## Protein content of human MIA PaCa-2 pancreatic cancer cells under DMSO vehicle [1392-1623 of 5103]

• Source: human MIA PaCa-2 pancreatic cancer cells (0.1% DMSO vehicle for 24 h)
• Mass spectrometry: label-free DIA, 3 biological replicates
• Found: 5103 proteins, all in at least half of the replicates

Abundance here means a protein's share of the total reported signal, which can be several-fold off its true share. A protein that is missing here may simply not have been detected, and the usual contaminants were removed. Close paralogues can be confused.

| Rank | Symbol | Description | Amount (ppm) |
| --- | --- | --- | --- |
| 1392 | PPP4C | Serine/threonine-protein phosphatase 4 catalytic subunit | 100 |
| 1393 | VAT1 | Synaptic vesicle membrane protein VAT-1 homolog | 100 |
| 1394 | DYNC1LI2 | Cytoplasmic dynein 1 light intermediate chain 2 | 100 |
| 1395 | POLR1G | DNA-directed RNA polymerase I subunit RPA34 | 100 |
| 1396 | ZMPSTE24 | CAAX prenyl protease 1 homolog | 100 |
| 1397 | GPD2 | Glycerol-3-phosphate dehydrogenase, mitochondrial | 100 |
| 1398 | COX7A2 | Cytochrome c oxidase subunit 7A2, mitochondrial | 100 |
| 1399 | GPRC5A | Retinoic acid-induced protein 3 | 100 |
| 1400 | PHLDB2 | Pleckstrin homology-like domain family B member 2 | 100 |
| 1401 | ECI1 | Enoyl-CoA delta isomerase 1, mitochondrial | 99 |
| 1402 | TBC1D15 | TBC1 domain family member 15 | 99 |
| 1403 | SMCHD1 | Structural maintenance of chromosomes flexible hinge domain-containing protein 1 | 99 |
| 1404 | PITPNB | Phosphatidylinositol transfer protein beta isoform | 99 |
| 1405 | MRPL38 | Large ribosomal subunit protein mL38 | 99 |
| 1406 | IVD | Isovaleryl-CoA dehydrogenase, mitochondrial | 99 |
| 1407 | AKR7A2 | Aflatoxin B1 aldehyde reductase member 2 | 99 |
| 1408 | VMA21 | Vacuolar ATPase assembly integral membrane protein VMA21 | 99 |
| 1409 | RAD21 | Double-strand-break repair protein rad21 homolog | 99 |
| 1410 | UBE2C | Ubiquitin-conjugating enzyme E2 C | 98 |
| 1411 | ABHD10 | Palmitoyl-protein thioesterase ABHD10, mitochondrial | 98 |
| 1412 | RHOA | Transforming protein RhoA | 98 |
| 1413 | TASOR | Protein TASOR | 98 |
| 1414 | MTX2 | Metaxin-2 | 98 |
| 1415 | SLC7A5 | Large neutral amino acids transporter small subunit 1 | 98 |
| 1416 | SMC1A | Structural maintenance of chromosomes protein 1A | 98 |
| 1417 | CTBP2 | C-terminal-binding protein 2 | 98 |
| 1418 | WDR82 | WD repeat-containing protein 82 | 98 |
| 1419 | SEC63 | Translocation protein SEC63 homolog | 98 |
| 1420 | SAP30BP | SAP30-binding protein | 98 |
| 1421 | EXOSC9 | Exosome complex component RRP45 | 98 |
| 1422 | UBR4 | E3 ubiquitin-protein ligase UBR4 | 98 |
| 1423 | APOO | MICOS complex subunit MIC26 | 98 |
| 1424 | TMED7 | Transmembrane emp24 domain-containing protein 7 | 98 |
| 1425 | BLVRA | Biliverdin reductase A | 98 |
| 1426 | CTNNA1 | Catenin alpha-1 | 98 |
| 1427 | GSR | Glutathione reductase, mitochondrial | 98 |
| 1428 | TMED5 | Transmembrane emp24 domain-containing protein 5 | 97 |
| 1429 | BRD4 | Bromodomain-containing protein 4 | 97 |
| 1430 | VKORC1 | Vitamin K epoxide reductase complex subunit 1 | 97 |
| 1431 | EXOSC3 | Exosome complex component RRP40 | 97 |
| 1432 | SDC1 | Syndecan-1 | 97 |
| 1433 | RPS29 | Small ribosomal subunit protein uS14 | 97 |
| 1434 | STK26 | Serine/threonine-protein kinase 26 | 97 |
| 1435 | MRPL47 | Large ribosomal subunit protein uL29m | 97 |
| 1436 | CDCP1 | CUB domain-containing protein 1 | 97 |
| 1437 | EIF4B | Eukaryotic translation initiation factor 4B | 96 |
| 1438 | OSBPL3 | Oxysterol-binding protein-related protein 3 | 96 |
| 1439 | PSMB3 | Proteasome subunit beta type-3 | 95 |
| 1440 | FAM162A | Protein FAM162A | 95 |
| 1441 | ZNF326 | DBIRD complex subunit ZNF326 | 95 |
| 1442 | ALDH16A1 | Aldehyde dehydrogenase family 16 member A1 | 95 |
| 1443 | MBD3 | Methyl-CpG-binding domain protein 3 | 95 |
| 1444 | SORD | Sorbitol dehydrogenase | 95 |
| 1445 | MRPL3 | Large ribosomal subunit protein uL3m | 95 |
| 1446 | SPOUT1 | 28S rRNA (uridine-N(3))-methyltransferase | 95 |
| 1447 | PRPF38A | Pre-mRNA-splicing factor 38A | 95 |
| 1448 | SLC2A1 | Solute carrier family 2, facilitated glucose transporter member 1 | 94 |
| 1449 | XPO5 | Exportin-5 | 94 |
| 1450 | UTP4 | U3 small nucleolar RNA-associated protein 4 homolog | 94 |
| 1451 | AP1G1 | AP-1 complex subunit gamma-1 | 94 |
| 1452 | MRPL1 | Large ribosomal subunit protein uL1m | 94 |
| 1453 | EIF3D | Eukaryotic translation initiation factor 3 subunit D | 94 |
| 1454 | NSDHL | Sterol-4-alpha-carboxylate 3-dehydrogenase, decarboxylating | 94 |
| 1455 | DCTN2 | Dynactin subunit 2 | 94 |
| 1456 | PDCD11 | Protein RRP5 homolog | 94 |
| 1457 | NECTIN2 | Nectin-2 | 94 |
| 1458 | AP1B1 | AP-1 complex subunit beta-1 | 94 |
| 1459 | PPP1CB | Serine/threonine-protein phosphatase PP1-beta catalytic subunit | 94 |
| 1460 | MRM3 | rRNA methyltransferase 3, mitochondrial | 94 |
| 1461 | APP | Amyloid-beta precursor protein | 93 |
| 1462 | DYNLRB1 | Dynein light chain roadblock-type 1 | 93 |
| 1463 | NCLN | BOS complex subunit NCLN | 93 |
| 1464 | ADK | Adenosine kinase | 93 |
| 1465 | WNK1 | Serine/threonine-protein kinase WNK1 | 93 |
| 1466 | NUP188 | Nucleoporin NUP188 | 93 |
| 1467 | CPT1A | Carnitine O-palmitoyltransferase 1, liver isoform | 93 |
| 1468 | SPCS3 | Signal peptidase complex subunit 3 | 93 |
| 1469 | ZRANB2 | Zinc finger Ran-binding domain-containing protein 2 | 92 |
| 1470 | NIT2 | Omega-amidase NIT2 | 92 |
| 1471 | KPNA4 | Importin subunit alpha-3 | 92 |
| 1472 | L2HGDH | L-2-hydroxyglutarate dehydrogenase, mitochondrial | 92 |
| 1473 | DNMT1 | DNA (cytosine-5)-methyltransferase 1 | 92 |
| 1474 | MRPL49 | Large ribosomal subunit protein mL49 | 92 |
| 1475 | PKP3 | Plakophilin-3 | 92 |
| 1476 | ECPAS | Proteasome adapter and scaffold protein ECM29 | 92 |
| 1477 | NUP160 | Nuclear pore complex protein Nup160 | 92 |
| 1478 | CPOX | Oxygen-dependent coproporphyrinogen-III oxidase, mitochondrial | 92 |
| 1479 | PHF5A | PHD finger-like domain-containing protein 5A | 92 |
| 1480 | PTPN1 | Tyrosine-protein phosphatase non-receptor type 1 | 92 |
| 1481 | CPSF1 | Cleavage and polyadenylation specificity factor subunit 1 | 92 |
| 1482 | TBCB | Tubulin-folding cofactor B | 92 |
| 1483 | TFG | Protein TFG | 91 |
| 1484 | DIMT1 | Dimethyladenosine transferase | 91 |
| 1485 | RBM45 | RNA-binding protein 45 | 91 |
| 1486 | CD2BP2 | CD2 antigen cytoplasmic tail-binding protein 2 | 91 |
| 1487 | UTP3 | Something about silencing protein 10 | 91 |
| 1488 | SLC30A1 | Proton-coupled zinc antiporter SLC30A1 | 91 |
| 1489 | CLIC4 | Chloride intracellular channel protein 4 | 91 |
| 1490 | PLS3 | Plastin-3 | 91 |
| 1491 | SLK | STE20-like serine/threonine-protein kinase | 91 |
| 1492 | APEH | Acylamino-acid-releasing enzyme | 91 |
| 1493 | SNW1 | SNW domain-containing protein 1 | 91 |
| 1494 | MBNL1 | Muscleblind-like protein 1 | 91 |
| 1495 | YTHDC1 | YTH domain-containing protein 1 | 91 |
| 1496 | GSTK1 | Glutathione S-transferase kappa 1 | 91 |
| 1497 | TFB2M | Dimethyladenosine transferase 2, mitochondrial | 91 |
| 1498 | DNAJC8 | DnaJ homolog subfamily C member 8 | 91 |
| 1499 | RRP15 | RRP15-like protein | 91 |
| 1500 | GRHPR | Glyoxylate reductase/hydroxypyruvate reductase | 90 |
| 1501 | ACAT2 | Acetyl-CoA acetyltransferase, cytosolic | 90 |
| 1502 | VPS72 | Vacuolar protein sorting-associated protein 72 homolog | 90 |
| 1503 | TM9SF2 | Transmembrane 9 superfamily member 2 | 90 |
| 1504 | CCDC86 | Coiled-coil domain-containing protein 86 | 90 |
| 1505 | BPHL | Serine hydrolase BPHL | 90 |
| 1506 | UMPS | Uridine 5'-monophosphate synthase | 90 |
| 1507 | MRRF | Ribosome-recycling factor, mitochondrial | 90 |
| 1508 | OXCT1 | Succinyl-CoA:3-ketoacid coenzyme A transferase 1, mitochondrial | 90 |
| 1509 | GLRX5 | Glutaredoxin-related protein 5, mitochondrial | 90 |
| 1510 | LSS | Lanosterol synthase | 90 |
| 1511 | QARS1 | Glutamine--tRNA ligase | 90 |
| 1512 | PPAT | Amidophosphoribosyltransferase | 89 |
| 1513 | CTBP1 | C-terminal-binding protein 1 | 89 |
| 1514 | HEBP1 | Heme-binding protein 1 | 89 |
| 1515 | THOC1 | THO complex subunit 1 | 89 |
| 1516 | CHORDC1 | Cysteine and histidine-rich domain-containing protein 1 | 89 |
| 1517 | CBS | Cystathionine beta-synthase | 89 |
| 1518 | CCDC71L | Coiled-coil domain-containing protein 71L | 89 |
| 1519 | THOP1 | Thimet oligopeptidase | 89 |
| 1520 | LSM7 | U6 snRNA-associated Sm-like protein LSm7 | 89 |
| 1521 | PTTG1IP | Pituitary tumor-transforming gene 1 protein-interacting protein | 89 |
| 1522 | MRPS34 | Small ribosomal subunit protein mS34 | 89 |
| 1523 | CHLSN | Protein cholesin | 89 |
| 1524 | RBM17 | Splicing factor 45 | 89 |
| 1525 | MED29 | Mediator of RNA polymerase II transcription subunit 29 | 89 |
| 1526 | FCF1 | rRNA-processing protein FCF1 homolog | 89 |
| 1527 | PSMD9 | 26S proteasome non-ATPase regulatory subunit 9 | 89 |
| 1528 | TRIM25 | E3 ubiquitin/ISG15 ligase TRIM25 | 89 |
| 1529 | NUDCD2 | NudC domain-containing protein 2 | 88 |
| 1530 | DNM2 | Dynamin-2 | 88 |
| 1531 | ZC3H11A | Zinc finger CCCH domain-containing protein 11A | 88 |
| 1532 | PLIN2 | Perilipin-2 | 88 |
| 1533 | MRPL2 | Large ribosomal subunit protein uL2m | 88 |
| 1534 | NUP88 | Nuclear pore complex protein Nup88 | 88 |
| 1535 | RAE1 | mRNA export factor RAE1 | 88 |
| 1536 | ATXN2L | Ataxin-2-like protein | 88 |
| 1537 | PTPRF | Receptor-type tyrosine-protein phosphatase F | 87 |
| 1538 | RSBN1L | Lysine-specific demethylase RSBN1L | 87 |
| 1539 | CDK13 | Cyclin-dependent kinase 13 | 87 |
| 1540 | YARS2 | Tyrosine--tRNA ligase, mitochondrial | 87 |
| 1541 | TBL2 | Transducin beta-like protein 2 | 87 |
| 1542 | DRG1 | Developmentally-regulated GTP-binding protein 1 | 87 |
| 1543 | DRAP1 | Dr1-associated corepressor | 87 |
| 1544 | USO1 | General vesicular transport factor p115 | 87 |
| 1545 | NDUFS5 | NADH dehydrogenase [ubiquinone] iron-sulfur protein 5 | 87 |
| 1546 | REEP5 | Receptor expression-enhancing protein 5 | 87 |
| 1547 | PLD3 | 5'-3' exonuclease PLD3 | 87 |
| 1548 | PPIG | Peptidyl-prolyl cis-trans isomerase G | 87 |
| 1549 | TIMP1 | Metalloproteinase inhibitor 1 | 87 |
| 1550 | RAB18 | Ras-related protein Rab-18 | 87 |
| 1551 | SMC4 | Structural maintenance of chromosomes protein 4 | 86 |
| 1552 | APOBEC3B | DNA dC->dU-editing enzyme APOBEC-3B | 86 |
| 1553 | GNL2 | Nucleolar GTP-binding protein 2 | 86 |
| 1554 | HTATSF1 | 17S U2 SnRNP complex component HTATSF1 | 86 |
| 1555 | MTFP1 | Mitochondrial fission process protein 1 | 86 |
| 1556 | PTGES2 | Prostaglandin E synthase 2 | 86 |
| 1557 | FABP5 | Fatty acid-binding protein 5 | 86 |
| 1558 | P3H1 | Prolyl 3-hydroxylase 1 | 86 |
| 1559 | RARS2 | Probable arginine--tRNA ligase, mitochondrial | 86 |
| 1560 | NAXE | NAD(P)H-hydrate epimerase | 86 |
| 1561 | ANKRD17 | Ankyrin repeat domain-containing protein 17 | 86 |
| 1562 | PRRC2C | Protein PRRC2C | 85 |
| 1563 | FLOT2 | Flotillin-2 | 85 |
| 1564 | SNX17 | Sorting nexin-17 | 85 |
| 1565 | UROD | Uroporphyrinogen decarboxylase | 85 |
| 1566 | SCAMP3 | Secretory carrier-associated membrane protein 3 | 85 |
| 1567 | HLA-C | HLA class I histocompatibility antigen, C alpha chain | 85 |
| 1568 | LSM4 | U6 snRNA-associated Sm-like protein LSm4 | 85 |
| 1569 | SUPT5H | Transcription elongation factor SPT5 | 84 |
| 1570 | RTRAF | RNA transcription, translation and transport factor protein | 84 |
| 1571 | PTPN12 | Tyrosine-protein phosphatase non-receptor type 12 | 84 |
| 1572 | FAHD1 | Oxaloacetate tautomerase FAHD1, mitochondrial | 84 |
| 1573 | DDX10 | Probable ATP-dependent RNA helicase DDX10 | 84 |
| 1574 | ABCF1 | ATP-binding cassette sub-family F member 1 | 84 |
| 1575 | ESYT1 | Extended synaptotagmin-1 | 84 |
| 1576 | ALDH1B1 | Aldehyde dehydrogenase X, mitochondrial | 84 |
| 1577 | AAK1 | AP2-associated protein kinase 1 | 84 |
| 1578 | SLC16A1 | Monocarboxylate transporter 1 | 84 |
| 1579 | MRPS6 | Small ribosomal subunit protein bS6m | 84 |
| 1580 | NCOA5 | Nuclear receptor coactivator 5 | 84 |
| 1581 | USP39 | Ubiquitin carboxyl-terminal hydrolase 39 | 84 |
| 1582 | ZMYM3 | Zinc finger MYM-type protein 3 | 84 |
| 1583 | GLG1 | Golgi apparatus protein 1 | 84 |
| 1584 | NLE1 | Notchless protein homolog 1 | 84 |
| 1585 | OTUB1 | Ubiquitin thioesterase OTUB1 | 84 |
| 1586 | MRPL41 | Large ribosomal subunit protein mL41 | 84 |
| 1587 | NUP37 | Nucleoporin Nup37 | 83 |
| 1588 | NOSIP | Nitric oxide synthase-interacting protein | 83 |
| 1589 | NIPSNAP2 | Protein NipSnap homolog 2 | 83 |
| 1590 | TNPO3 | Transportin-3 | 83 |
| 1591 | NDUFA10 | NADH dehydrogenase [ubiquinone] 1 alpha subcomplex subunit 10, mitochondrial | 83 |
| 1592 | NUDT19 | Acyl-coenzyme A diphosphatase NUDT19 | 83 |
| 1593 | RALA | Ras-related protein Ral-A | 83 |
| 1594 | RIOX1 | Ribosomal oxygenase 1 | 83 |
| 1595 | ABCE1 | ATP-binding cassette sub-family E member 1 | 83 |
| 1596 | TIMM13 | Mitochondrial import inner membrane translocase subunit Tim13 | 83 |
| 1597 | CDC27 | Cell division cycle protein 27 homolog | 83 |
| 1598 | BRAT1 | Integrator complex assembly factor BRAT1 | 82 |
| 1599 | RIDA | 2-iminobutanoate/2-iminopropanoate deaminase | 82 |
| 1600 | MAGT1 | Dolichyl-diphosphooligosaccharide--protein glycosyltransferase subunit MAGT1 | 82 |
| 1601 | PSIP1 | PC4 and SFRS1-interacting protein | 82 |
| 1602 | RRM1 | Ribonucleoside-diphosphate reductase large subunit | 82 |
| 1603 | LYAR | Cell growth-regulating nucleolar protein | 82 |
| 1604 | CD109 | CD109 antigen | 82 |
| 1605 | FRG1 | Protein FRG1 | 82 |
| 1606 | NDUFAF4 | NADH dehydrogenase [ubiquinone] 1 alpha subcomplex assembly factor 4 | 82 |
| 1607 | RCC1L | RCC1-like G exchanging factor-like protein | 82 |
| 1608 | ABCF3 | ATP-binding cassette sub-family F member 3 | 82 |
| 1609 | UBXN4 | UBX domain-containing protein 4 | 82 |
| 1610 | COPG1 | Coatomer subunit gamma-1 | 82 |
| 1611 | MRPL19 | Large ribosomal subunit protein bL19m | 82 |
| 1612 | CD151 | CD151 antigen | 82 |
| 1613 | SUGP2 | SURP and G-patch domain-containing protein 2 | 82 |
| 1614 | PAF1 | RNA polymerase II-associated factor 1 homolog | 82 |
| 1615 | WDR75 | WD repeat-containing protein 75 | 82 |
| 1616 | COPS2 | COP9 signalosome complex subunit 2 | 82 |
| 1617 | VAMP2 | Vesicle-associated membrane protein 2 | 82 |
| 1618 | ZNF638 | Zinc finger protein 638 | 82 |
| 1619 | NGDN | Neuroguidin | 82 |
| 1620 | UHRF1 | E3 ubiquitin-protein ligase UHRF1 | 82 |
| 1621 | CKS1B | Cyclin-dependent kinases regulatory subunit 1 | 81 |
| 1622 | GIGYF2 | GRB10-interacting GYF protein 2 | 81 |
| 1623 | HINT2 | Adenosine 5'-monophosphoramidase HINT2 | 81 |